# Proximity partners of MALT1 C464A in human Jurkat T cells by UltraID biotin labelling

MALT1 is a paracaspase of the CARD11–BCL10–MALT1 complex that relays antigen-receptor signals to NF-κB, and cysteine 464 is the catalytic residue of its protease domain. MALT1-knockout Jurkat T cells were reconstituted with UltraID fused to MALT1 carrying the C464A substitution, and biotin-tagged neighbours were pulled down with streptavidin. The comparison is with cells expressing UltraID separated from MALT1 by a self-cleaving P2A peptide.

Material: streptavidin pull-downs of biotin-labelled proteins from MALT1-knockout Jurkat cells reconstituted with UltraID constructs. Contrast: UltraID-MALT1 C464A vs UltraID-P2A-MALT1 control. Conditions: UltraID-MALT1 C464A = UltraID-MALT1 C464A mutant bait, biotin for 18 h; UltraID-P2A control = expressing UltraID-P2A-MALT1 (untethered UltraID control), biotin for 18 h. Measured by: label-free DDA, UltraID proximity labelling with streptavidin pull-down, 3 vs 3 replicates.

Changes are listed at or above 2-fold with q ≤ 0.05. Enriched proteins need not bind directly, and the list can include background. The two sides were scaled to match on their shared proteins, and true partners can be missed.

Of 229 proteins compared, 7 were enriched.

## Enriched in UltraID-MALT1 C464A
Mucosa-associated lymphoid tissue lymphoma translocation protein 1 (MALT1) [Q9UDY8]: 93x, q=0.001; B-cell lymphoma/leukemia 10 (BCL10) [O95999]: 48x, q=0.001; NudC domain-containing protein 2 (NUDCD2) [Q8WVJ2]: 17x, q=0.01; Nuclear migration protein nudC (NUDC) [Q9Y266]: 12x, q=0.02; Trinucleotide repeat-containing gene 6B protein (TNRC6B) [Q9UPQ9]: 11x, q=0.03; Protein SGT1 homolog (SUGT1) [Q9Y2Z0]: 11x, q=0.01; Heat shock cognate 71 kDa protein (HSPA8) [P11142]: 6.2x, q=0.03.

Besides the bait, BCL10 is strongly enriched, indicating that the catalytic mutant still sits in the CBM complex. Other enriched proteins are chaperone-related (NUDC, NUDCD2, SUGT1, HSPA8), together with the silencing factor TNRC6B.